# pix (Protein Pixie) in Drosophila melanogaster

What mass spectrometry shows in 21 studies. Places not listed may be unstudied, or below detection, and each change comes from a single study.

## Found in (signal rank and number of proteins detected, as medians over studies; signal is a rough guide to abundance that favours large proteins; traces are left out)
preblastoderm embryo extract: no. 330 of 2500 (1 study)
testis: no. 690 of 5700 (1 study)
prepupa: no. 920 of 6900 (1 study)
larva: no. 1000 of 5100 (2 studies)
whole body: no. 840 of 3100 (3 studies, 750 to 1600)
S2R+ cells: no. 1000 of 4200 (1 study)
S2 cells: no. 600 of 1400 (1 study)
S2 cells (Drosophila melanogaster with Cricket paralysis virus): no. 610 of 1400 (1 study)
embryo: no. 720 of 1600 (1 study)
midgut: no. 830 of 1900 (2 studies, 810 to 840)
male accessory gland: no. 760 of 1500 (1 study)
flight muscle: no. 1000 of 2200 (1 study)
head: no. 1800 of 5300 (3 studies, 1700 to 2300)

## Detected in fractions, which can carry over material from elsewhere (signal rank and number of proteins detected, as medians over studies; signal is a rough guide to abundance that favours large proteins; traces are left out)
S2 cells, lipid droplets: no. 450 of 4100 (1 study)
L2-4 cells, soluble nuclear extract: no. 740 of 3800 (1 study)
L2-4 cells, chromatin: no. 740 of 3400 (1 study)
L2-4 cells, membranes: no. 1100 of 3900 (1 study)

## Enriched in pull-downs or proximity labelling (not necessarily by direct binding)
cytosolic V5-TurboID vs lacZ without TurboID, in NeutrAvidin pull-downs of biotinylated proteins from fat body of non-ablated Drosophila melanogaster larvae, sampled at the 0 h time point: 24× (n=3)
2'5'OA vs ATP, in nucleic acid affinity pull-downs from lysates of Drosophila melanogaster S2 cells: 5.2× (n=4)
5' triphosphate dsRNA vs 5' hydroxyl dsRNA, in nucleic acid affinity pull-downs from lysates of whole Drosophila melanogaster flies: 53× (n=3)

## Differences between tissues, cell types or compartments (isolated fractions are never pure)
jump muscle vs flight muscle, in Drosophila melanogaster: 1.8× lower (n=2)